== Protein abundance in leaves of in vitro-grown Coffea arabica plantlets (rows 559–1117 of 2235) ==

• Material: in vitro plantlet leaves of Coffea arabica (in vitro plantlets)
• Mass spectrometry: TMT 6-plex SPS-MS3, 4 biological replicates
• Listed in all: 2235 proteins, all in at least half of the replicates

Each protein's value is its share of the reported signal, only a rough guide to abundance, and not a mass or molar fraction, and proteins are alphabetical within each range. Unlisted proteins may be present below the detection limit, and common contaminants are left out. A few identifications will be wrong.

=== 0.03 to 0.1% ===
accD (Acetyl-coenzyme A carboxylase carboxyl transferase subunit beta, chloroplastic) from Coffea arabica; atpA (ATP synthase subunit alpha, chloroplastic) from Lemna minor; atpB (ATP synthase subunit beta, chloroplastic) from Lepidium virginicum; CAB7 (Chlorophyll a-b binding protein 7, chloroplastic) from Nicotiana tabacum; CDO96922 (L-ascorbate peroxidase 3); CDO96950 (Triosephosphate isomerase, chloroplastic); CDO97019 (26S proteasome regulatory subunit 10B homolog A); CDO97057 (Cyclase-associated protein 1); CDO97092 (4-hydroxy-3-methylbut-2-enyl diphosphate reductase, chloroplastic); CDO97093 (Protein TIC 62, chloroplastic); CDO97225; CDO97351 (Fatty acid amide hydrolase); CDO97433; CDO97512; CDO97576 (Transmembrane 9 superfamily member 1); CDO97631; CDO97700 (3-phosphoshikimate 1-carboxyvinyltransferase, chloroplastic); CDO98034; CDO98048 (Acid phosphatase 1); CDO98079 (N-terminal acetyltransferase A complex auxiliary subunit NAA15).
CDO98083 (D-glycerate 3-kinase, chloroplastic); CDO98365 (HMG-Y-related protein A); CDO98378 (Beta-glucosidase 44); CDO98385 (Elongation factor 1-alpha); CDO98444 (Serine/threonine-protein phosphatase 2A 65 kDa regulatory subunit A beta isoform); CDO98512 (Agmatine deiminase); CDO98545 (Elongation factor 1-delta 1); CDO98655; CDO98669; CDO98787 (Probable acyl-activating enzyme 5, peroxisomal); CDO98847 (Glyoxysomal fatty acid beta-oxidation multifunctional protein MFP-a); CDO98879 (Probable aspartic proteinase GIP2); CDO99047 (Primary amine oxidase); CDO99062 (Ferredoxin-3, chloroplastic); CDO99086; CDO99130 (Pyruvate kinase isozyme A, chloroplastic); CDO99164; CDO99306 (Pre-mRNA-processing factor 19); CDO99391; CDO99520 (30S ribosomal protein S5, chloroplastic).
CDO99575; CDO99617; CDO99782 (Glycerol-3-phosphate dehydrogenase SDP6, mitochondrial); CDO99946 (DnaJ protein homolog); CDO99963; CDP00021; CDP00053; CDP00073 (Heat shock cognate 70 kDa protein 2); CDP00287; CDP00340; CDP00355 (KH domain-containing protein At4g18375); CDP00589 (Putative late blight resistance protein homolog R1A-10); CDP00624 (50S ribosomal protein L15, chloroplastic); CDP00701 (Fructose-bisphosphate aldolase 3, chloroplastic); CDP00856 (Dynamin-2B); CDP00901 (Tubulin-folding cofactor A); CDP01098; CDP01115; CDP01147 (Uncharacterized oxidoreductase At4g09670); CDP01154 (Aminotransferase ALD1 homolog).
CDP01341 (Succinate dehydrogenase subunit 5, mitochondrial); CDP01406; CDP01431 (Epidermis-specific secreted glycoprotein EP1); CDP01446; CDP01743; CDP01771; CDP01807 (Phosphoserine aminotransferase 1, chloroplastic); CDP01995 (Gamma carbonic anhydrase 1, mitochondrial); CDP02079; CDP02294 (UDP-glucose 6-dehydrogenase 1); CDP02399 (Protein CROWDED NUCLEI 1); CDP02599 (PUTATIVE PSEUDOGENE: Putative mitochondrial outer membrane protein porin 5); CDP02786 (T-complex protein 1 subunit epsilon); CDP02939 (Xylose isomerase); CDP03012 (Monothiol glutaredoxin-S6); CDP03072 (Proteasome subunit alpha type-6); CDP03083; CDP03212 (Asparagine--tRNA ligase, cytoplasmic 1); CDP03312 (Peroxisomal fatty acid beta-oxidation multifunctional protein AIM1); CDP03574 (Probable histone H2AXa).
CDP03593 (Elongation factor Tu, mitochondrial); CDP03765 (60S ribosomal protein L14-2); CDP03824 (Monothiol glutaredoxin-S12, chloroplastic); CDP03931 (Probable glucan endo-1,3-beta-glucosidase A6); CDP04051 (40S ribosomal protein S26-3); CDP04145 (V-type proton ATPase subunit H); CDP04183; CDP04201 (Isopentenyl-diphosphate Delta-isomerase II); CDP04248; CDP04357 (Protein disulfide isomerase-like 1-4); CDP04455 (Plastid-lipid-associated protein, chloroplastic); CDP04642 (60S ribosomal protein L38); CDP04772 (Translocase of chloroplast 159, chloroplastic); CDP04847; CDP04856 (UDP-glycosyltransferase 91D1); CDP04868 (Major allergen Pru ar 1); CDP04872 (Heat shock 70 kDa protein 15); CDP04901 (40S ribosomal protein S28); CDP05035 (Luminal-binding protein 5); CDP05068 (Probable pectinesterase/pectinesterase inhibitor 34).
CDP05140 (40S ribosomal protein S10-3); CDP05162 (rRNA 2'-O-methyltransferase fibrillarin 2); CDP05219 (Membrane steroid-binding protein 2); CDP05267; CDP05278 (Alpha-L-fucosidase 1); CDP05304 (Probable calcium-binding protein CML13); CDP05308 (40S ribosomal protein S20-1); CDP05357; CDP05930 (Probable bifunctional methylthioribulose-1-phosphate dehydratase/enolase-phosphatase E1 1); CDP05967 (2-methylene-furan-3-one reductase); CDP05996 (Protein DJ-1 homolog B); CDP06028; CDP06084 (Heme-binding-like protein At3g10130, chloroplastic); CDP06182 (Peroxisomal and mitochondrial division factor 2); CDP06330 (Chlorophyll a-b binding protein 21, chloroplastic); CDP06469; CDP06588; CDP06639 (Eukaryotic translation initiation factor 3 subunit A); CDP06746 (Synaptotagmin-5); CDP06939 (Cell division cycle protein 48 homolog).
CDP06951 (Flagellar radial spoke protein 5); CDP06954 (60S acidic ribosomal protein P2B); CDP06976 (2-carboxy-D-arabinitol-1-phosphatase); CDP06997 (UDP-D-apiose/UDP-D-xylose synthase 2); CDP07305 (Alcohol dehydrogenase-like 7); CDP07338; CDP07376 (Synaptotagmin-2); CDP07460 (Probable cysteine protease RD21C); CDP07588 (Allene oxide synthase 1, chloroplastic); CDP07619 (Acylamino-acid-releasing enzyme); CDP07647 (Uridine 5'-monophosphate synthase); CDP08010 (Glutathione S-transferase U7); CDP08046 (UDP-glycosyltransferase 708C1); CDP08197; CDP08239; CDP08560; CDP08858 ((+)-neomenthol dehydrogenase); CDP09071 (Oxysterol-binding protein-related protein 3C); CDP09110 (Oligouridylate-binding protein 1A); CDP09175.
CDP09210 (Asparagine synthetase [glutamine-hydrolyzing]); CDP09213 (Methionine aminopeptidase 2A); CDP09214 (Ran-binding protein 1 homolog a); CDP09237 (Gamma-interferon-responsive lysosomal thiol protein); CDP09238 (Cinnamoyl-CoA reductase 1); CDP09371 (Dynamin-related protein 1E); CDP09373; CDP09484; CDP09501 (Vesicle-associated protein 1-2); CDP09749; CDP09836 (PGR5-like protein 1A, chloroplastic); CDP09899; CDP09995 (Peroxisomal acyl-coenzyme A oxidase 1); CDP10034 (ATP synthase subunit gamma, mitochondrial); CDP10172 (60S ribosomal protein L21-1); CDP10249 (Nucleoid-associated protein At2g24020, chloroplastic); CDP10405; CDP10414; CDP10426; CDP10756 (Premnaspirodiene oxygenase).
CDP10906 (Long chain acyl-CoA synthetase 7, peroxisomal); CDP10979 (Protein transport protein Sec24-like At4g32640); CDP11069 (Guanosine nucleotide diphosphate dissociation inhibitor 1); CDP11651; CDP12128 (COP1-interactive protein 1); CDP12300 (Malate dehydrogenase, chloroplastic); CDP12463 (Serine/arginine-rich splicing factor RSZ23); CDP12683; CDP12690 (Rhodanese-like domain-containing protein 11, chloroplastic); CDP12786 (Anthranilate synthase beta subunit 1, chloroplastic); CDP12877 (Probable phosphoribosylformylglycinamidine synthase, chloroplastic/mitochondrial); CDP12921; CDP12982 (Pyruvate kinase, cytosolic isozyme); CDP13013 (Probable carboxylesterase 120); CDP13198 (Alpha-glucan water dikinase, chloroplastic); CDP13239 (Eukaryotic translation initiation factor 4B1); CDP13317 (Lipoxygenase 6, chloroplastic); CDP13403 (Haloacid dehalogenase-like hydrolase domain-containing protein Sgpp); CDP13602 (Porphobilinogen deaminase, chloroplastic); CDP13661.
CDP13663; CDP13863 (ATP synthase subunit delta', mitochondrial); CDP13902; CDP13946 (Alpha-soluble NSF attachment protein); CDP13978; CDP14020 (Phosphoinositide phospholipase C 2); CDP14122 (Thioredoxin reductase NTRC); CDP14410 (Heterogeneous nuclear ribonucleoprotein 1); CDP14430; CDP14668 (Valine--tRNA ligase, chloroplastic/mitochondrial 2); CDP14927; CDP15102 (Selenium-binding protein 1); CDP15112; CDP15176 (Aspartic proteinase oryzasin-1); CDP15435 (Signal recognition particle 54 kDa protein, chloroplastic); CDP15566 (T-complex protein 1 subunit beta); CDP15690 (Pectin acetylesterase 8); CDP15868 (26S proteasome non-ATPase regulatory subunit 2 homolog A); CDP15893; CDP15911 (Protein trichome birefringence-like 39).
CDP15929; CDP16098 (40S ribosomal protein S14-3); CDP16399; CDP16532 (Chaperone protein ClpB1); CDP16546 (Histidinol dehydrogenase, chloroplastic); CDP16654; CDP16686 (30S ribosomal protein S21, chloroplastic); CDP16885; CDP17069; CDP17101 (Argininosuccinate lyase); CDP17126; CDP17195 (60S ribosomal protein L22-2); CDP17754; CDP17819; CDP17861 (2,3-bisphosphoglycerate-independent phosphoglycerate mutase); CDP17862 (Proline--tRNA ligase, cytoplasmic); CDP17873 (Subtilisin-like protease SBT3.17); CDP18113 (Probable glutathione peroxidase 2); CDP18233 (GTP-binding protein SAR1A); CDP18539 (Plastid lipid-associated protein 3, chloroplastic).
CDP18574 (Pyruvate kinase, cytosolic isozyme); CDP18584; CDP18650 (Calcium-dependent protein kinase 32); CDP18733 (Citrate synthase 5, mitochondrial); CDP18975 (Light-regulated protein 1, chloroplastic); CDP19086; CDP19127 (Ornithine carbamoyltransferase, chloroplastic); CDP19594 (Serine hydroxymethyltransferase 2, mitochondrial); CDP20155; CDP20333; CDP20628 (Protein EXORDIUM-like 2); CDP20647 (60S ribosomal protein L7a-1); CDP21347; CDP21596 (60S ribosomal protein L9-2); P05414 (Glycolate oxidase) from Spinacia oleracea; P41380 (Eukaryotic initiation factor 4A-3) from Nicotiana plumbaginifolia; P49357 (Serine hydroxymethyltransferase 1, mitochondrial) from Flaveria pringlei; P80269 (NADH dehydrogenase [ubiquinone] iron-sulfur protein 8, mitochondrial) from Solanum tuberosum; psbB (Photosystem II CP47 reaction center protein) from Ranunculus macranthus; psbE (Cytochrome b559 subunit alpha) from Cuscuta reflexa.
rpl2-B (Large ribosomal subunit protein uL2cy) from Coffea arabica; rpl22 (Large ribosomal subunit protein uL22c) from Coffea arabica; rps7-A (Small ribosomal subunit protein uS7cz/uS7cy) from Coffea arabica; TFT10 (14-3-3 protein 10) from Solanum lycopersicum; UGE-1 (UDP-glucose 4-epimerase 1) from Oryza sativa; VHA-c4 (V-type proton ATPase subunit c4) from Arabidopsis thaliana.

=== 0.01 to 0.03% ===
ARF (ADP-ribosylation factor 2) from Oryza sativa; CAB13 (Chlorophyll a-b binding protein 13, chloroplastic) from Solanum lycopersicum; CDO96921; CDO96977 (Amidophosphoribosyltransferase 2, chloroplastic); CDO97194 (40S ribosomal protein S16); CDO97200 (Polyadenylate-binding protein 2); CDO97302; CDO97334 (Proline iminopeptidase); CDO97371 (Methylmalonate-semialdehyde dehydrogenase [acylating], mitochondrial); CDO97375 (Dynamin-related protein 3A); CDO97383 (Fructose-1,6-bisphosphatase, chloroplastic); CDO97566 (UDP-glucose:glycoprotein glucosyltransferase); CDO97586 (Ubiquitin-like domain-containing CTD phosphatase); CDO97632 (Ras-related protein RABD1); CDO97914 (Protein ROOT HAIR DEFECTIVE 3); CDO97944 (60S ribosomal protein L28-1); CDO97948 (IAA-amino acid hydrolase ILR1-like 4); CDO97972 (Clavaminate synthase-like protein At3g21360); CDO98023 (30S ribosomal protein S17, chloroplastic); CDO98067 (MAR-binding filament-like protein 1-1); CDO98094 (Molybdate transporter 2); CDO98117 (Monothiol glutaredoxin-S15, mitochondrial); CDO98268 (Ribulose bisphosphate carboxylase/oxygenase activase, chloroplastic); CDO98274 (U2 small nuclear ribonucleoprotein A'); CDO98315 (Glutamine synthetase nodule isozyme); CDO98503.
CDO98513 (Calcium-dependent protein kinase 22); CDO98639 (Calmodulin); CDO98656 (40S ribosomal protein S3a); CDO98675 (Pyruvate dehydrogenase E1 component subunit beta-2, mitochondrial); CDO98851 (Elongation factor Tu, plastid); CDO98860 (Translationally-controlled tumor protein homolog); CDO98954 (Pyruvate, phosphate dikinase, chloroplastic); CDO99022; CDO99026 (2-hydroxyisoflavanone dehydratase); CDO99108 (1,2-dihydroxy-3-keto-5-methylthiopentene dioxygenase 2); CDO99239 (Probable voltage-gated potassium channel subunit beta); CDO99280; CDO99412 (Dihydroxy-acid dehydratase, chloroplastic); CDO99475; CDO99512 (Dormancy-associated protein homolog 1); CDO99545 (DNA-directed RNA polymerase II subunit RPB2); CDO99552 (Monothiol glutaredoxin-S17); CDO99579 (Proline iminopeptidase); CDO99629; CDO99637 (External alternative NAD(P)H-ubiquinone oxidoreductase B2, mitochondrial); CDO99845; CDO99869; CDO99956 (Ubiquitin carboxyl-terminal hydrolase 12); CDP00020; CDP00030; CDP00037 (60S ribosomal protein L23A).
CDP00087 (Very-long-chain enoyl-CoA reductase); CDP00088; CDP00143; CDP00162 (Carbonic anhydrase, chloroplastic); CDP00244 (Serine/threonine-protein phosphatase PP2A-2 catalytic subunit); CDP00289 (Hypersensitive-induced response protein 1); CDP00389 (Eukaryotic translation initiation factor 5A); CDP00432 (Probable inactive purple acid phosphatase 1); CDP00574; CDP00596; CDP00757; CDP00865; CDP00913; CDP00952; CDP01064 (14-3-3 protein 7); CDP01094 (Phospho-2-dehydro-3-deoxyheptonate aldolase 1, chloroplastic); CDP01142 (Co-chaperone protein p23-1); CDP01256 (MFP1 attachment factor 1); CDP01316 (Subtilisin-like protease SBT3); CDP01338 (26S proteasome non-ATPase regulatory subunit 14 homolog); CDP01465; CDP01681 (Transmembrane 9 superfamily member 2); CDP01855; CDP01928; CDP01966 (Peroxidase 72); CDP02088 (Isocitrate dehydrogenase).
CDP02102 (Universal stress protein A-like protein); CDP02212; CDP02221; CDP02238 (Granule-bound starch synthase 2, chloroplastic/amyloplastic); CDP02254 (Cystathionine gamma-synthase 1, chloroplastic); CDP02276; CDP02298 (Alpha-1,4 glucan phosphorylase L-1 isozyme, chloroplastic/amyloplastic); CDP02496; CDP02560 (ABC transporter F family member 5); CDP02654 (Cysteine desulfurase, mitochondrial); CDP02680; CDP02739 (2-hydroxyacyl-CoA lyase); CDP02766; CDP02808; CDP02820 (Splicing factor U2af large subunit B); CDP02830 (Eukaryotic translation initiation factor isoform 4G-1); CDP02958 (Calmodulin-binding protein 60 C); CDP02994 (Peroxidase 16); CDP02995 (Putative glucose-6-phosphate 1-epimerase); CDP03057; CDP03080; CDP03238 (Profilin-1); CDP03316 (Aspartate aminotransferase, cytoplasmic); CDP03367; CDP03458; CDP04106 (Ycf3-interacting protein 1, chloroplastic).
CDP04140 (Caltractin); CDP04187 (Biotin carboxyl carrier protein of acetyl-CoA carboxylase, chloroplastic); CDP04188; CDP04225 (Flavin mononucleotide hydrolase 1, chloroplatic); CDP04322; CDP04332 (Leucine aminopeptidase); CDP04386; CDP04396 (Calcium-dependent protein kinase 19); CDP04450; CDP04453 (Pyrophosphate--fructose 6-phosphate 1-phosphotransferase subunit beta 2); CDP04583; CDP05012 (Cytochrome b5 isoform E); CDP05037 (Importin subunit beta-1); CDP05063; CDP05116 (Plastidial pyruvate kinase 2); CDP05127 (Protein SGT1 homolog); CDP05141 (Heat shock protein 83); CDP05165 (Sec-independent protein translocase protein TATB, chloroplastic); CDP05319; CDP05600; CDP05639 (ABC transporter C family member 2); CDP05711 (Protein disulfide isomerase-like 2-3); CDP05842; CDP05926 (Proton pump-interactor 3B); CDP06006 (Phosphoenolpyruvate carboxylase); CDP06010 (EP1-like glycoprotein 2).
CDP06093 (Polyphenol oxidase I, chloroplastic); CDP06122 (Translation initiation factor IF-2, chloroplastic); CDP06184; CDP06203; CDP06299 (60S ribosomal protein L18a); CDP06317; CDP06387 (Vacuolar-sorting receptor 1); CDP06438 (Ferritin-1, chloroplastic); CDP06485 (LIMR family protein At5g01460); CDP06619 (Actin-58); CDP06648 (Probable histone H2B.1); CDP07050; CDP07058 (UDP-glycosyltransferase 86A1); CDP07114 (Protein disulfide isomerase-like 1-4); CDP07266; CDP07300; CDP07353; CDP07394 (Tubulin beta-1 chain); CDP07426 (Ultraviolet-B receptor UVR8); CDP07462 (Thioredoxin H-type 1); CDP07497; CDP07584 (Exocyst complex component SEC3A); CDP07601; CDP07623 (Cytochrome P450 87A3); CDP07719 (30S ribosomal protein 2, chloroplastic); CDP08198 (ATP-dependent 6-phosphofructokinase 7).
CDP08231 (Vacuolar-processing enzyme); CDP08237; CDP08301 (Aminopeptidase M1); CDP08357; CDP08387 (Small nuclear ribonucleoprotein SmD3b); CDP08399; CDP08620 (Pyruvate dehydrogenase E1 component subunit alpha-3, chloroplastic); CDP08770; CDP08794 (L-3-cyanoalanine synthase 1, mitochondrial); CDP08838 (Remorin); CDP08867; CDP08886; CDP08917 (Histone deacetylase complex subunit SAP18); CDP09035 (Heat shock 70 kDa protein 1); CDP09055 (Outer envelope pore protein 16, chloroplastic); CDP09056 (Probable aldo-keto reductase 2); CDP09376; CDP09461 (DnaJ protein homolog); CDP09527 (Protein STRICTOSIDINE SYNTHASE-LIKE 10); CDP09627 (Proteasome subunit beta type-4); CDP09703 (4-diphosphocytidyl-2-C-methyl-D-erythritol kinase, chloroplastic/chromoplastic); CDP09731 (Alcohol dehydrogenase-like 7); CDP09740 (Glutamate--cysteine ligase, chloroplastic); CDP09869; CDP09881 (SNARE-interacting protein KEULE); CDP09902.
CDP10189 (Class V chitinase); CDP10238; CDP10240 (Probable 2-oxoacid dependent dioxygenase); CDP10407 (Embryo-specific protein ATS3A); CDP10548 (Ubiquitin carboxyl-terminal hydrolase 13); CDP10758 (Germacrene A hydroxylase); CDP10778 (Dirigent protein 11); CDP10783; CDP10787 (Monocopper oxidase-like protein SKS1); CDP10900 (60S ribosomal protein L9); CDP11114 (Probable plastid-lipid-associated protein 12, chloroplastic); CDP11139 (Probable 2-oxoglutarate-dependent dioxygenase AOP1); CDP11254 (Adenylylsulfatase HINT1); CDP11412 (Abscisic stress-ripening protein 2); CDP11460 (Phosphoribosylaminoimidazole-succinocarboxamide synthase, chloroplastic); CDP11479; CDP11483 (Glucose-6-phosphate isomerase 1, chloroplastic); CDP11505; CDP11540; CDP11723 (Secretory carrier-associated membrane protein 4); CDP11901 (Dirigent protein 23); CDP12058 (Golgin candidate 6); CDP12217; CDP12275 (Photosynthetic NDH subunit of subcomplex B 4, chloroplastic); CDP12309; CDP12496.
CDP12689 (Isoleucine--tRNA ligase, chloroplastic/mitochondrial); CDP12780; CDP12992; CDP13017 (3-O-acetylpapaveroxine carboxylesterase CXE1); CDP13158 (WEB family protein At5g16730, chloroplastic); CDP13218; CDP13255 (Proteasome subunit beta type-7-B); CDP13326; CDP13375 (Glucose-6-phosphate 1-dehydrogenase, chloroplastic); CDP13429; CDP13492 (Uncharacterized protein At2g34160); CDP13563 (Glyceraldehyde-3-phosphate dehydrogenase GAPCP2, chloroplastic); CDP13779; CDP13781; CDP13908; CDP13911 (Expansin-A4); CDP13918 (Alpha-galactosidase 3); CDP13960 (Biotin carboxyl carrier protein of acetyl-CoA carboxylase 2, chloroplastic); CDP13974; CDP14027; CDP14052 (Eukaryotic translation initiation factor 3 subunit F); CDP14054 (26S proteasome non-ATPase regulatory subunit 7 homolog A); CDP14238 (Tropinone reductase homolog At2g29150); CDP14299 (Tubulin alpha-5 chain); CDP14458; CDP14599 (Caltractin).
CDP14606 (Sulfite reductase 1 [ferredoxin], chloroplastic); CDP14998 (Gamma carbonic anhydrase-like 2, mitochondrial); CDP15007; CDP15078; CDP15196 (S-adenosylmethionine synthase 3); CDP15200 (ATP-citrate synthase alpha chain protein 2); CDP15235; CDP15340 (Pyruvate kinase 2, cytosolic); CDP15441; CDP15520 (Mitochondrial Rho GTPase 1); CDP15525 (Serine--tRNA ligase); CDP15624 (Beta-xylosidase/alpha-L-arabinofuranosidase 2); CDP15722 (V-type proton ATPase subunit C); CDP15807; CDP15869 (26S proteasome non-ATPase regulatory subunit 2 homolog A); CDP15888 (Trans-resveratrol di-O-methyltransferase); CDP15892 (Acyl-coenzyme A oxidase 3, peroxisomal); CDP15943 (Phospholipase A1-II 3); CDP16031 (60S ribosomal protein L27-3); CDP16053 (Uncharacterized oxidoreductase At1g06690, chloroplastic); CDP16159 (La protein 1); CDP16161 (Aspartate aminotransferase, cytoplasmic); CDP16210; CDP16439 (Peroxidase 12); CDP16507 (Protein TIC 40, chloroplastic); CDP16659 (Prohibitin-3, mitochondrial).
CDP16711 (Tropinone reductase-like 2); CDP16739 (Alpha-mannosidase At3g26720); CDP16860; CDP16938 (Inosine-5'-monophosphate dehydrogenase); CDP17057 (Peptidyl-prolyl cis-trans isomerase CYP18-2); CDP17103; CDP17143 (Fructokinase-2); CDP17310 (Ferredoxin--NADP reductase, chloroplastic); CDP17748 (Nectarin-1); CDP17775 (Proteasome subunit beta type-1); CDP17806; CDP18045 (Elongation factor 2); CDP18121 (Alpha-galactosidase); CDP18186 (Proteasome subunit alpha type-4); CDP18237 (Dihydrolipoyl dehydrogenase 1, chloroplastic); CDP18362 (Phenylalanine--tRNA ligase beta subunit, cytoplasmic); CDP18827; CDP18953 (Acetyl-CoA acetyltransferase, cytosolic 1); CDP18988 (Cytochrome b-c1 complex subunit Rieske-2, mitochondrial); CDP18996; CDP19062 (60S ribosomal protein L13-1); CDP19260 (Protein SGT1 homolog A); CDP19352 (Nuclear-pore anchor); CDP19662 (Adenylylsulfatase HINT1); CDP19694; CDP19777 (Ubiquitin receptor RAD23d).
CDP19988 (Basic endochitinase); CDP20020 (Rhodanese-like domain-containing protein 9, chloroplastic); CDP20358 (Probable aldo-keto reductase 2); CDP20377 (Mitogen-activated protein kinase 3); CDP20434 (40S ribosomal protein S17); CDP20459 (Glutathione S-transferase U9); CDP20508 (Aldehyde dehydrogenase family 7 member B4); CDP20730 (Protein ASPARTIC PROTEASE IN GUARD CELL 1); CDP20928; CDP21399 (Coatomer subunit zeta-1); CDP21840; CDP22269; clpP (ATP-dependent Clp protease proteolytic subunit) from Coffea arabica; GAPA1 (Glyceraldehyde-3-phosphate dehydrogenase GAPA1, chloroplastic) from Arabidopsis thaliana; METE (5-methyltetrahydropteroyltriglutamate--homocysteine methyltransferase) from Catharanthus roseus; NAD7 (NADH dehydrogenase [ubiquinone] iron-sulfur protein 2) from Arabidopsis thaliana; O82147 (Spermidine synthase) from Coffea arabica; PAC1 (Proteasome subunit alpha type-4) from Petunia hybrida; PAF1 (Proteasome subunit alpha type-1-A) from Arabidopsis thaliana; psbB (Photosystem II CP47 reaction center protein) from Populus alba; psbB (Photosystem II CP47 reaction center protein) from Fagopyrum esculentum; RPL10A (Large ribosomal subunit protein uL1) from Oryza sativa; RPS10 (Small ribosomal subunit protein uS10c) from Mesembryanthemum crystallinum; RUB1 (Ubiquitin-NEDD8-like protein RUB1) from Arabidopsis thaliana; SAHH (Adenosylhomocysteinase) from Catharanthus roseus; TFT4 (14-3-3 protein 4) from Solanum lycopersicum.
XMT1 (7-methylxanthosine synthase 1) from Coffea arabica.